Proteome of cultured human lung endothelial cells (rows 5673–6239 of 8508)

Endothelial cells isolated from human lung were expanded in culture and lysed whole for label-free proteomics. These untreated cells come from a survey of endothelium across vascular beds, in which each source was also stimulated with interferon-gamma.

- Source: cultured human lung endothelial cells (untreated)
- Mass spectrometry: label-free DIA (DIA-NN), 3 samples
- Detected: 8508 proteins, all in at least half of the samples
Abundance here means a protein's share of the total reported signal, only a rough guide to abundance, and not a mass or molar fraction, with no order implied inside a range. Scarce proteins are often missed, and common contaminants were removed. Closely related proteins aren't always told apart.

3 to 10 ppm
Gene,Description
ABCB10,"ATP-binding cassette sub-family B member 10, mitochondrial"
ABCD4,Lysosomal cobalamin transporter ABCD4
ACD,Adrenocortical dysplasia protein homolog
ACP6,Lysophosphatidic acid phosphatase type 6
ACSS1,"Acetyl-coenzyme A synthetase 2-like, mitochondrial"
ACTR8,Actin-related protein 8
ACVR1,Activin receptor type-1
ADAMTS18,A disintegrin and metalloproteinase with thrombospondin motifs 18
AGO3,Protein argonaute-3
AGPAT1,1-acyl-sn-glycerol-3-phosphate acyltransferase alpha
AGPAT4,1-acyl-sn-glycerol-3-phosphate acyltransferase delta
AK5,Adenylate kinase isoenzyme 5
AKAP10,"A-kinase anchor protein 10, mitochondrial"
ALAS1,"5-aminolevulinate synthase, non-specific, mitochondrial"
ALDH1L1/ALDH1L2,Cytosolic 10-formyltetrahydrofolate dehydrogenase
ALKBH1,Nucleic acid dioxygenase ALKBH1
ALS2,Alsin
AMOTL1,Angiomotin-like protein 1
AMZ2,Archaemetzincin-2
ANAPC2,Anaphase-promoting complex subunit 2
ANAPC4,Anaphase-promoting complex subunit 4
ANGPTL2,Angiopoietin-related protein 2
ANKRD11,Ankyrin repeat domain-containing protein 11
ANKRD28,Serine/threonine-protein phosphatase 6 regulatory ankyrin repeat subunit A
ANKRD40,Ankyrin repeat domain-containing protein 40
ANKRD54,Ankyrin repeat domain-containing protein 54
AP5B1,AP-5 complex subunit beta-1
AP5S1,AP-5 complex subunit sigma-1
APBA3,Amyloid-beta A4 precursor protein-binding family A member 3
APPL2,DCC-interacting protein 13-beta
ARFRP1,ADP-ribosylation factor-related protein 1
ARHGAP12,Rho GTPase-activating protein 12
ARHGAP21,Rho GTPase-activating protein 21
ARHGAP22,Rho GTPase-activating protein 22
ARHGAP23,Rho GTPase-activating protein 23
ARHGAP26,Rho GTPase-activating protein 26
ARHGAP32,Rho GTPase-activating protein 32
ARL15,ADP-ribosylation factor-like protein 15
ARLN,Sarcoplasmic/endoplasmic reticulum calcium ATPase regulator ARLN
ARSK,Arylsulfatase K
ARSL,Arylsulfatase L
ASAP3,"Arf-GAP with SH3 domain, ANK repeat and PH domain-containing protein 3"
ASB6,Ankyrin repeat and SOCS box protein 6
ASS1,Argininosuccinate synthase
ATF6,Cyclic AMP-dependent transcription factor ATF-6 alpha
ATF7,Cyclic AMP-dependent transcription factor ATF-7
ATG12,Ubiquitin-like protein ATG12
ATG2B,Autophagy-related protein 2 homolog B
ATP13A3,Polyamine-transporting ATPase 13A3
ATR,Serine/threonine-protein kinase ATR
AXL,Tyrosine-protein kinase receptor UFO
B4GALT5,"Beta-1,4-galactosyltransferase 5"
BAG1,BAG family molecular chaperone regulator 1
BAZ2A,Bromodomain adjacent to zinc finger domain protein 2A
BCKDHB,"2-oxoisovalerate dehydrogenase subunit beta, mitochondrial"
BCL2L12,Bcl-2-like protein 12
BCL7A,B-cell CLL/lymphoma 7 protein family member A
BICD1,Protein bicaudal D homolog 1
BIRC2,Baculoviral IAP repeat-containing protein 2
BLOC1S5,Biogenesis of lysosome-related organelles complex 1 subunit 5
BLTP2,Bridge-like lipid transfer protein family member 2
BMP1,Bone morphogenetic protein 1
BMP6,Bone morphogenetic protein 6
BORCS7,BLOC-1-related complex subunit 7
BORCS8,BLOC-1-related complex subunit 8
BRAF,Serine/threonine-protein kinase B-raf
BRD1,Bromodomain-containing protein 1
BRD2,Bromodomain-containing protein 2
BSDC1,BSD domain-containing protein 1
C18orf21,UPF0711 protein C18orf21
C1orf122,Uncharacterized protein C1orf122
C2CD5,C2 domain-containing protein 5
C2orf49,Ashwin
C6orf89,Bombesin receptor-activated protein C6orf89
C9orf78,Splicing factor C9orf78
CA13,Carbonic anhydrase 13
CAAP1,Caspase activity and apoptosis inhibitor 1
CABLES1,CDK5 and ABL1 enzyme substrate 1
CACTIN,Splicing factor Cactin
CASP2,Caspase-2
CASP9,Caspase-9
CBARP,Voltage-dependent calcium channel beta subunit-associated regulatory protein
CCDC181,Coiled-coil domain-containing protein 181
CCDC40,Coiled-coil domain-containing protein 40
CCDC51,Mitochondrial potassium channel
CCDC85B,Coiled-coil domain-containing protein 85B
CCDC85C,Coiled-coil domain-containing protein 85C
CCDC88C,Protein Daple
CCL14,C-C motif chemokine 14
CCND2,G1/S-specific cyclin-D2
CCNDBP1,Cyclin-D1-binding protein 1
CCNT1,Cyclin-T1
CD58,Lymphocyte function-associated antigen 3
CDC42EP3,Cdc42 effector protein 3
CDK6,Cyclin-dependent kinase 6
CDYL,Chromodomain Y-like protein
CDYL2,Chromodomain Y-like protein 2
CENPB,Major centromere autoantigen B
CENPC,Centromere protein C
CENPT,Centromere protein T
CEP131,Centrosomal protein of 131 kDa
CEP41,Centrosomal protein of 41 kDa
CEP43,Centrosomal protein 43
CEP44,Centrosomal protein of 44 kDa
CEP55,Centrosomal protein of 55 kDa
CEP68,Centrosomal protein of 68 kDa
CEP85,Centrosomal protein of 85 kDa
CETN3,Centrin-3
CFAP298,Cilia- and flagella-associated protein 298
CHD7,Chromodomain-helicase-DNA-binding protein 7
CHD8,Chromodomain-helicase-DNA-binding protein 8
CHEK2,Serine/threonine-protein kinase Chk2
CHIC2,Cysteine-rich hydrophobic domain-containing protein 2
CHKA,Choline kinase alpha
CHN1,N-chimaerin
CHST12,Carbohydrate sulfotransferase 12
CIAO3,Cytosolic iron-sulfur assembly component 3
CIP2A,Protein CIP2A
CIR1,Corepressor interacting with RBPJ 1
CLIC2,Chloride intracellular channel protein 2
CLN3,Battenin
CMC4,Cx9C motif-containing protein 4
CNEP1R1,Nuclear envelope phosphatase-regulatory subunit 1
CNNM3,Metal transporter CNNM3
CNOT4,CCR4-NOT transcription complex subunit 4
CNOT6,CCR4-NOT transcription complex subunit 6
CNOT8,CCR4-NOT transcription complex subunit 8
CNST,Consortin
COMTD1,Catechol O-methyltransferase domain-containing protein 1
COPZ2,Coatomer subunit zeta-2
COQ6,"Ubiquinone biosynthesis monooxygenase COQ6, mitochondrial"
COX11,"Cytochrome c oxidase assembly protein COX11, mitochondrial"
COX15,Heme A synthase COX15
COX16,"Cytochrome c oxidase assembly protein COX16 homolog, mitochondrial"
CPNE7,Copine-7
CREBBP,CREB-binding protein
CRTC2,CREB-regulated transcription coactivator 2
CRYBG3,Very large A-kinase anchor protein
CTCF,Transcriptional repressor CTCF
CTDSP1,Carboxy-terminal domain RNA polymerase II polypeptide A small phosphatase 1
CUEDC2,CUE domain-containing protein 2
CUL7,Cullin-7
CUX1,Homeobox protein cut-like 1
CXXC1,CXXC-type zinc finger protein 1
CYBA,Cytochrome b-245 light chain
CYBC1,Cytochrome b-245 chaperone 1
D2HGDH,"D-2-hydroxyglutarate dehydrogenase, mitochondrial"
DAB2IP,Disabled homolog 2-interacting protein
DCAF6,DDB1- and CUL4-associated factor 6
DENND11,DENN domain-containing protein 11
DERL2,Derlin-2
DFFB,DNA fragmentation factor subunit beta
DHRS11,Dehydrogenase/reductase SDR family member 11
DHTKD1,2-oxoadipate dehydrogenase complex component E1
DKK1,Dickkopf-related protein 1
DLEC1,Deleted in lung and esophageal cancer protein 1
DLG5,Disks large homolog 5
DMAC2,Distal membrane-arm assembly complex protein 2
DMAP1,DNA methyltransferase 1-associated protein 1
DMXL1,DmX-like protein 1
DNAJB2,DnaJ homolog subfamily B member 2
DOK1,Docking protein 1
DPF3,Zinc finger protein DPF3
DPY19L3,Protein C-mannosyl-transferase DPY19L3
DVL3,Segment polarity protein dishevelled homolog DVL-3
DYNLT3,Dynein light chain Tctex-type 3
ECSIT,"Evolutionarily conserved signaling intermediate in Toll pathway, mitochondrial"
EDEM2,ER degradation-enhancing alpha-mannosidase-like protein 2
EED,Polycomb protein EED
EFNB2,Ephrin-B2
EHBP1,EH domain-binding protein 1
EHBP1L1,EH domain-binding protein 1-like protein 1
EIF4EBP2,Eukaryotic translation initiation factor 4E-binding protein 2
EIF4ENIF1,Eukaryotic translation initiation factor 4E transporter
ELP6,Elongator complex protein 6
ENGASE,Cytosolic endo-beta-N-acetylglucosaminidase
EPG5,Ectopic P granules protein 5 homolog
EPHB1,Ephrin type-B receptor 1
EPS8L2,Epidermal growth factor receptor kinase substrate 8-like protein 2
ERCC1,DNA excision repair protein ERCC-1
ERCC6,DNA excision repair protein ERCC-6
ESM1,Endothelial cell-specific molecule 1
ETNK1,Ethanolamine kinase 1
EYA3,Protein phosphatase EYA3
FADS3,Fatty acid desaturase 3
FAM120C,Constitutive coactivator of PPAR-gamma-like protein 2
FAM171A1,Protein FAM171A1
FAM219A,Protein FAM219A
FAM98C,Protein FAM98C
FAT4,Protocadherin Fat 4
FBH1,F-box DNA helicase 1
FBXO21,F-box only protein 21
FBXO4,F-box only protein 4
FBXO42,F-box only protein 42
FBXW9,F-box/WD repeat-containing protein 9
FCSK,L-fucose kinase
FDX2,"Ferredoxin-2, mitochondrial"
FEZ2,Fasciculation and elongation protein zeta-2
FGD1,"FYVE, RhoGEF and PH domain-containing protein 1"
FHIP1B,FHF complex subunit HOOK-interacting protein 1B
FHIP2B,FHF complex subunit HOOK-interacting protein 2B
FIG4,Polyphosphoinositide phosphatase
FKRP,Ribitol 5-phosphate transferase FKRP
FLCN,Folliculin
FRY,Protein furry homolog
FSAF1,40S small subunit processome assembly factor 1
FZD4,Frizzled-4
GALC,Galactocerebrosidase
GALNT10,Polypeptide N-acetylgalactosaminyltransferase 10
GAN,Gigaxonin
GARRE1,Granule associated Rac and RHOG effector protein 1
GCC2,GRIP and coiled-coil domain-containing protein 2
GCFC2,Intron Large complex component GCFC2
GEMIN8,Gem-associated protein 8
GFOD1,Glucose-fructose oxidoreductase domain-containing protein 1
GIGYF1,GRB10-interacting GYF protein 1
GIMAP2,GTPase IMAP family member 2
GIMAP6,GTPase IMAP family member 6
GLE1,mRNA export factor GLE1
GLUL,Glutamine synthetase
GMEB2,Glucocorticoid modulatory element-binding protein 2
GORASP1,Golgi reassembly-stacking protein 1
GPCPD1,Glycerophosphocholine phosphodiesterase GPCPD1
GPR89A/GPR89B,Golgi pH regulator A
GPSM3,G-protein-signaling modulator 3
GRAMD4,GRAM domain-containing protein 4
GSTM4,Glutathione S-transferase Mu 4
HAUS6,HAUS augmin-like complex subunit 6
HDHD3,Haloacid dehalogenase-like hydrolase domain-containing protein 3
HEMK2,Methyltransferase HEMK2
HMCN1,Hemicentin-1
HMGN5,High mobility group nucleosome-binding domain-containing protein 5
HOXA5,Homeobox protein Hox-A5
HSP90AA4P,Putative heat shock protein HSP 90-alpha A4
HSPA2,Heat shock-related 70 kDa protein 2
HSPB6,Heat shock protein beta-6
IDS,Iduronate 2-sulfatase
IFT122,Intraflagellar transport protein 122 homolog
IFT140,Intraflagellar transport protein 140 homolog
IFT25,Intraflagellar transport protein 25 homolog
INSR,Insulin receptor
INTS6,Integrator complex subunit 6
IP6K1,Inositol hexakisphosphate kinase 1
IQCJ-SCHIP1/SCHIP1,IQCJ-SCHIP1 readthrough transcript protein
IQGAP3,Ras GTPase-activating-like protein IQGAP3
IRF2BP1,Interferon regulatory factor 2-binding protein 1
IRF2BPL,Probable E3 ubiquitin-protein ligase IRF2BPL
ISG20L2,Interferon-stimulated 20 kDa exonuclease-like 2
ITPK1,Inositol-tetrakisphosphate 1-kinase
ITPKC,Inositol-trisphosphate 3-kinase C
JAG1,Protein jagged-1
JUND,Transcription factor JunD
KAT7,Histone acetyltransferase KAT7
KATNA1,Katanin p60 ATPase-containing subunit A1
KATNB1,Katanin p80 WD40 repeat-containing subunit B1
KBTBD2,Kelch repeat and BTB domain-containing protein 2
KCTD15,BTB/POZ domain-containing protein KCTD15
KCTD21,BTB/POZ domain-containing protein KCTD21
KDELR1,ER lumen protein-retaining receptor 1
KHNYN,Protein KHNYN
KIF23,Kinesin-like protein KIF23
KIF3A,Kinesin-like protein KIF3A
KIF3C/KIF3B,Kinesin-like protein KIF3C
KIT,Mast/stem cell growth factor receptor Kit
KLHDC4,Kelch domain-containing protein 4
KLHL22,Kelch-like protein 22
KLHL42,Kelch-like protein 42
KMT2D,Histone-lysine N-methyltransferase 2D
KNTC1,Kinetochore-associated protein 1
L2HGDH,"L-2-hydroxyglutarate dehydrogenase, mitochondrial"
LAMA3,Laminin subunit alpha-3
LDB2,LIM domain-binding protein 2
LDLRAP1,Low density lipoprotein receptor adapter protein 1
LMCD1,LIM and cysteine-rich domains protein 1
LMF1,Lipase maturation factor 1
LRIG1,Leucine-rich repeats and immunoglobulin-like domains protein 1
LRRC1,Leucine-rich repeat-containing protein 1
LRRC14,Leucine-rich repeat-containing protein 14
LTBP4,Latent-transforming growth factor beta-binding protein 4
MAD2L1BP,MAD2L1-binding protein
MADD,MAP kinase-activating death domain protein
MAP3K20,Mitogen-activated protein kinase kinase kinase 20
MAP3K4,Mitogen-activated protein kinase kinase kinase 4
MAP3K7,Mitogen-activated protein kinase kinase kinase 7
MAPKAPK3,MAP kinase-activated protein kinase 3
MARF1,Meiosis regulator and mRNA stability factor 1
MBD1,Methyl-CpG-binding domain protein 1
MDC1,Mediator of DNA damage checkpoint protein 1
MED13,Mediator of RNA polymerase II transcription subunit 13
MED16,Mediator of RNA polymerase II transcription subunit 16
MED19,Mediator of RNA polymerase II transcription subunit 19
MED27,Mediator of RNA polymerase II transcription subunit 27
MED31,Mediator of RNA polymerase II transcription subunit 31
MED6,Mediator of RNA polymerase II transcription subunit 6
MED8,Mediator of RNA polymerase II transcription subunit 8
MEF2C,Myocyte-specific enhancer factor 2C
MEGF6,Multiple epidermal growth factor-like domains protein 6
MEN1,Menin
MET,Hepatocyte growth factor receptor
METTL2B/METTL2A,tRNA N(3)-cytidine methyltransferase METTL2B
MGAT4B,"Alpha-1,3-mannosyl-glycoprotein 4-beta-N-acetylglucosaminyltransferase B"
MGME1,Mitochondrial genome maintenance exonuclease 1
MICA,MHC class I polypeptide-related sequence A
MICU2,"Calcium uptake protein 2, mitochondrial"
MKNK1,MAP kinase-interacting serine/threonine-protein kinase 1
MLST8,Target of rapamycin complex subunit LST8
MLX,Max-like protein X
MLXIP,MLX-interacting protein
MMAA,"Methylmalonic aciduria type A protein, mitochondrial"
MMADHC,Cobalamin trafficking protein CblD
MORF4L2,Mortality factor 4-like protein 2
MPHOSPH8,M-phase phosphoprotein 8
MPZL2,Myelin protein zero-like protein 2
MTCL1,Microtubule cross-linking factor 1
MTCL2,Microtubule cross-linking factor 2
MTERF4,"Transcription termination factor 4, mitochondrial"
MTMR1,Phosphatidylinositol-3-phosphate phosphatase MTMR1
MTRR,Methionine synthase reductase
MUL1,Mitochondrial ubiquitin ligase activator of NFKB 1
MYRIP,Rab effector MyRIP
N4BP1,NEDD4-binding protein 1
NABP2,SOSS complex subunit B1
NADK,NAD kinase
NCKAP5L,Nck-associated protein 5-like
NCOR1,Nuclear receptor corepressor 1
NDEL1,Nuclear distribution protein nudE-like 1
NDOR1,NADPH-dependent diflavin oxidoreductase 1
NDUFAF1,"Complex I intermediate-associated protein 30, mitochondrial"
NEDD1,Protein NEDD1
NEK6,Serine/threonine-protein kinase Nek6
NEPRO,Nucleolus and neural progenitor protein
NEXN,Nexilin
NFXL1,NF-X1-type zinc finger protein NFXL1
NFYA,Nuclear transcription factor Y subunit alpha
NHLRC3,NHL repeat-containing protein 3
NHSL3,NHS-like protein 3
NKTR,NK-tumor recognition protein
NOL3,Nucleolar protein 3
NOL8,Nucleolar protein 8
NOM1,Nucleolar MIF4G domain-containing protein 1
NOTCH2,Neurogenic locus notch homolog protein 2
NUDT18,8-oxo-dGDP phosphatase NUDT18
NUP42,Nucleoporin NUP42
OARD1,ADP-ribose glycohydrolase OARD1
OAS2,2'-5'-oligoadenylate synthase 2
OGFOD3,2-oxoglutarate and iron-dependent oxygenase domain-containing protein 3
ORC3,Origin recognition complex subunit 3
ORMDL2,ORM1-like protein 2
OSBPL10,Oxysterol-binding protein-related protein 10
OSBPL2,Oxysterol-binding protein-related protein 2
OSBPL6,Oxysterol-binding protein-related protein 6
OSBPL7,Oxysterol-binding protein-related protein 7
OTUD7B,OTU domain-containing protein 7B
P4HTM,Transmembrane prolyl 4-hydroxylase
PAK1,Serine/threonine-protein kinase PAK 1
PARG,Poly(ADP-ribose) glycohydrolase
PCBP4,Poly(rC)-binding protein 4
PCDH10,Protocadherin-10
PCDHGB7,Protocadherin gamma-B7
PCIF1,mRNA (2'-O-methyladenosine-N(6)-)-methyltransferase
PCTP,Phosphatidylcholine transfer protein
PDCD2,Programmed cell death protein 2
PDF,"Peptide deformylase, mitochondrial"
PDZD8,PDZ domain-containing protein 8
PEX16,Peroxisomal membrane protein PEX16
PHF3,PHD finger protein 3
PHKA2,"Phosphorylase b kinase regulatory subunit alpha, liver isoform"
PHKG2,"Phosphorylase b kinase gamma catalytic chain, liver/testis isoform"
PIGO,"GPI ethanolamine phosphate transferase 3, catalytic subunit"
PIKFYVE,1-phosphatidylinositol 3-phosphate 5-kinase
PIP5K1A,Phosphatidylinositol 4-phosphate 5-kinase type-1 alpha
PKP4,Plakophilin-4
PLCD1,"1-phosphatidylinositol 4,5-bisphosphate phosphodiesterase delta-1"
PLEKHA1,Pleckstrin homology domain-containing family A member 1
PLPP6,Polyisoprenoid diphosphate/phosphate phosphohydrolase PLPP6
PLSCR4,Phospholipid scramblase 4
PNPLA8,Calcium-independent phospholipase A2-gamma
POLD3,DNA polymerase delta subunit 3
POLR1H,DNA-directed RNA polymerase I subunit RPA12
POLR2K,"DNA-directed RNA polymerases I, II, and III subunit RPABC4"
POLR3B,DNA-directed RNA polymerase III subunit RPC2
POLRMT,"DNA-directed RNA polymerase, mitochondrial"
POM121,Nuclear envelope pore membrane protein POM 121
POMK,Protein O-mannose kinase
POTEKP,Putative beta-actin-like protein 3
PPDPF,Pancreatic progenitor cell differentiation and proliferation factor
PPM1D,Protein phosphatase 1D
PPTC7,Protein phosphatase PTC7 homolog
PRAG1,Inactive tyrosine-protein kinase PRAG1
PRDM2,PR domain zinc finger protein 2
PRKAR1B,cAMP-dependent protein kinase type I-beta regulatory subunit
PRKCI,Protein kinase C iota type
PRKD1,Serine/threonine-protein kinase D1
PRMT9,Protein arginine N-methyltransferase 9
PRUNE2,Protein prune homolog 2
PRXL2C,Peroxiredoxin-like 2C
PSEN1,Presenilin-1
PSMB10,Proteasome subunit beta type-10
PTPN2,Tyrosine-protein phosphatase non-receptor type 2
PUS3,tRNA pseudouridine(38/39) synthase
RAB30,Ras-related protein Rab-30
RAB6B,Ras-related protein Rab-6B
RALGPS2,Ras-specific guanine nucleotide-releasing factor RalGPS2
RARS2,"Probable arginine--tRNA ligase, mitochondrial"
RASSF2,Ras association domain-containing protein 2
RBM41,RNA-binding protein 41
RBM45,RNA-binding protein 45
RBMXL1,"RNA binding motif protein, X-linked-like-1"
RBPMS2/RBPMS,RNA-binding protein with multiple splicing 2
RBSN,Rabenosyn-5
RCHY1,RING finger and CHY zinc finger domain-containing protein 1
REXO4,RNA exonuclease 4
RGP1,RAB6A-GEF complex partner protein 2
RGS12,Regulator of G-protein signaling 12
RHBDD1,Rhomboid-related protein 4
RIF1,Telomere-associated protein RIF1
RIPK3,Receptor-interacting serine/threonine-protein kinase 3
RLIG1,RNA ligase 1
RNASE1,Ribonuclease pancreatic
RNF13,E3 ubiquitin-protein ligase RNF13
RNF138,E3 ubiquitin-protein ligase RNF138
RPS6KA1,Ribosomal protein S6 kinase alpha-1
RPS6KA5,Ribosomal protein S6 kinase alpha-5
RPS6KB2,Ribosomal protein S6 kinase beta-2
RUFY2,RUN and FYVE domain-containing protein 2
SAMD9L,Sterile alpha motif domain-containing protein 9-like
SAP130,Histone deacetylase complex subunit SAP130
SDE2,Splicing regulator SDE2
SDR39U1,Epimerase family protein SDR39U1
SECISBP2L,Selenocysteine insertion sequence-binding protein 2-like
SENP1,Sentrin-specific protease 1
SESN3,Sestrin-3
SETD2,Histone-lysine N-methyltransferase SETD2
SETX,Probable helicase senataxin
SFRP1,Secreted frizzled-related protein 1
SFXN4,Sideroflexin-4
SGSM3,Small G protein signaling modulator 3
SH2B3,SH2B adapter protein 3
SH3RF3,E3 ubiquitin-protein ligase SH3RF3
SLC1A4,Neutral amino acid transporter A
SLC23A2,Solute carrier family 23 member 2
SLC25A17,Peroxisomal membrane protein PMP34
SLC25A32,Solute carrier family 25 member 32
SLC25A46,Mitochondrial outer membrane protein SLC25A46
SLC25A51,Mitochondrial nicotinamide adenine dinucleotide transporter SLC25A51
SLC35B1,Solute carrier family 35 member B1
SLC37A4,Glucose-6-phosphate exchanger SLC37A4
SLC39A14,Metal cation symporter ZIP14
SLC7A11,Cystine/glutamate transporter
SLC9A6,Sodium/hydrogen exchanger 6
SMARCAL1,SWI/SNF-related matrix-associated actin-dependent regulator of chromatin subfamily A-like protein 1
SMC6,Structural maintenance of chromosomes protein 6
SNIP1,Smad nuclear-interacting protein 1
SNX19,Sorting nexin-19
SNX24,Sorting nexin-24
SOS1,Son of sevenless homolog 1
SOX18,Transcription factor SOX-18
SPC24,Kinetochore protein Spc24
SPC25,Kinetochore protein Spc25
SPDL1,Protein Spindly
SPIRE1,Protein spire homolog 1
SPPL2B,Signal peptide peptidase-like 2B
SRGAP1,SLIT-ROBO Rho GTPase-activating protein 1
ST3GAL2,"CMP-N-acetylneuraminate-beta-galactosamide-alpha-2,3-sialyltransferase 2"
ST3GAL6,"Type 2 lactosamine alpha-2,3-sialyltransferase"
ST7,Suppressor of tumorigenicity 7 protein
STARD7,"StAR-related lipid transfer protein 7, mitochondrial"
STRIP2,Striatin-interacting protein 2
STX17,Syntaxin-17
SUCO,SUN domain-containing ossification factor
SUMO3,Small ubiquitin-related modifier 3
SUZ12,Polycomb protein SUZ12
SYF2,Pre-mRNA-splicing factor SYF2
SYNC,Syncoilin
SYT1,Synaptotagmin-1
SZRD1,SUZ RNA-binding domain-containing
TAF4,Transcription initiation factor TFIID subunit 4
TAF5,Transcription initiation factor TFIID subunit 5
TAF8,Transcription initiation factor TFIID subunit 8
TAL1,T-cell acute lymphocytic leukemia protein 1
TAPBPL,Tapasin-related protein
TBC1D22B,TBC1 domain family member 22B
TBPL1,TATA box-binding protein-like 1
TDRD3,Tudor domain-containing protein 3
TECPR2,Tectonin beta-propeller repeat-containing protein 2
TENT4B,Terminal nucleotidyltransferase 4B
TEX30,Testis-expressed protein 30
THAP11,THAP domain-containing protein 11
THEM4,Acyl-coenzyme A thioesterase THEM4
THEMIS2,Protein THEMIS2
THNSL1,Threonine synthase-like 1
TM2D3,TM2 domain-containing protein 3
TMEM128,Transmembrane protein 128
TMEM163,Transmembrane protein 163
TMEM223,Transmembrane protein 223
TMEM237,Transmembrane protein 237
TMEM44,Transmembrane protein 44
TMEM51,Transmembrane protein 51
TMEM68,DGAT1/2-independent enzyme synthesizing storage lipids
TMEM9,Proton-transporting V-type ATPase complex assembly regulator TMEM9
TMOD2,Tropomodulin-2
TOMM40L,Mitochondrial import receptor subunit TOM40B
TRAF7,E3 ubiquitin-protein ligase TRAF7
TRAPPC10,Trafficking protein particle complex subunit 10
TREX1,Three-prime repair exonuclease 1
TRIM11,E3 ubiquitin-protein ligase TRIM11
TRIM38,E3 ubiquitin-protein ligase TRIM38
TRIM44,Tripartite motif-containing protein 44
TRMT6,tRNA (adenine(58)-N(1))-methyltransferase non-catalytic subunit TRM6
TRPM4,Transient receptor potential cation channel subfamily M member 4
TRPV4,Transient receptor potential cation channel subfamily V member 4
TSPAN15,Tetraspanin-15
TSPAN4,Tetraspanin-4
TSPYL1,Testis-specific Y-encoded-like protein 1
TSPYL5,Testis-specific Y-encoded-like protein 5
TSR3,18S rRNA aminocarboxypropyltransferase
TSTD1,Thiosulfate:glutathione sulfurtransferase
TTC13,Tetratricopeptide repeat protein 13
TTC3,E3 ubiquitin-protein ligase TTC3
TUBGCP5,Gamma-tubulin complex component 5
TUT7,Terminal uridylyltransferase 7
TXLNG,Gamma-taxilin
TXNIP,Thioredoxin-interacting protein
TYW5,tRNA wybutosine-synthesizing protein 5
UBAC1,Ubiquitin-associated domain-containing protein 1
UBN1,Ubinuclein-1
UNC13B,Protein unc-13 homolog B
UQCC4,Ubiquinol-cytochrome c reductase complex assembly factor 4
URGCP,Up-regulator of cell proliferation
USP3,Ubiquitin carboxyl-terminal hydrolase 3
USP34,Ubiquitin carboxyl-terminal hydrolase 34
UTP11,Probable U3 small nucleolar RNA-associated protein 11
VANGL1,Vang-like protein 1
VARS2,"Valine--tRNA ligase, mitochondrial"
VCAM1,Vascular cell adhesion protein 1
VEPH1,Ventricular zone-expressed PH domain-containing protein homolog 1
VEZT,Vezatin
VPS50,Syndetin
WAC,WW domain-containing adapter protein with coiled-coil
WASF3,Actin-binding protein WASF3
WDR47,WD repeat-containing protein 47
WDR59,GATOR2 complex protein WDR59
WDR7,WD repeat-containing protein 7
WRAP53,Telomerase Cajal body protein 1
WWC3,Protein WWC3
WWP2,NEDD4-like E3 ubiquitin-protein ligase WWP2
XYLB,Xylulose kinase
XYLT2,Xylosyltransferase 2
YRDC,Threonylcarbamoyl-AMP synthase
ZBTB10,Zinc finger and BTB domain-containing protein 10
ZBTB7A,Zinc finger and BTB domain-containing protein 7A
ZC3H12C,Probable ribonuclease ZC3H12C
ZCRB1,Zinc finger CCHC-type and RNA-binding motif-containing protein 1
ZDHHC20,Palmitoyltransferase ZDHHC20
ZDHHC3,Palmitoyltransferase ZDHHC3
ZDHHC6,Palmitoyltransferase ZDHHC6
ZDHHC8,Palmitoyltransferase ZDHHC8
ZEB1,Zinc finger E-box-binding homeobox 1
ZFP36L2,mRNA decay activator protein ZFP36L2
ZFYVE26,Zinc finger FYVE domain-containing protein 26
ZFYVE9,Zinc finger FYVE domain-containing protein 9
ZGPAT,Zinc finger CCCH-type with G patch domain-containing protein
ZMYND11,Zinc finger MYND domain-containing protein 11
ZNF512B,Zinc finger protein 512B
ZNF609,Zinc finger protein 609
ZNF800,Zinc finger protein 800
ZNF830,Zinc finger protein 830